Trypanosoma cruzi TCDM_00902 – Clathrin coat assembly protein

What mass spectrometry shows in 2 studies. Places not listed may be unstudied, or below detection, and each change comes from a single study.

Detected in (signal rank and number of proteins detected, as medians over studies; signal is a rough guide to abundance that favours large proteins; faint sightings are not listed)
• cultured cells (Trypanosoma cruzi with Rattus norvegicus) | rank 810 of 3100 (1 study)
• cultured cells | rank 1700 of 3400 (2 studies, 1200 to 2100)

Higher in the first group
• metacyclic trypomastigotes vs epimastigotes, in Trypanosoma cruzi Sylvio X10 metacyclic trypomastigotes purified from culture vs Trypanosoma cruzi Sylvio X10 epimastigotes from axenic culture: 2.5x (n=4)
• amastigotes vs epimastigotes, in Trypanosoma cruzi Sylvio X10 amastigotes purified from infected H9-C2 cardiomyocyte cultures vs Trypanosoma cruzi Sylvio X10 epimastigotes from axenic culture: 4.2x (n=4)
• cell-derived trypomastigotes vs epimastigotes, in Trypanosoma cruzi Sylvio X10 cell culture-derived trypomastigotes from infected H9-C2 cardiomyocyte cultures vs Trypanosoma cruzi Sylvio X10 epimastigotes from axenic culture: 2.5x (n=4)